Gallus gallus Chromatin-remodeling ATPase INO80 (INO80) [A0A8V0ZPN6]

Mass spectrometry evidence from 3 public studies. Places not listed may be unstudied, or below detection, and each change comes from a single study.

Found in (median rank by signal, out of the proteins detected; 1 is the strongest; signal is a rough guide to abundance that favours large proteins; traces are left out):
  bursa of Fabricius (Gallus gallus with Reticuloendotheliosis virus) [rank 3200 of 5600 (1 study)]
  DT40 cells [rank 4000 of 6100 (1 study)]

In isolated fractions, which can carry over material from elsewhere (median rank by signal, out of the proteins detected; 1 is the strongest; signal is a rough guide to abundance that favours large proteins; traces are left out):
  DT40 cells, chromatin [rank 390 of 4200 (1 study)]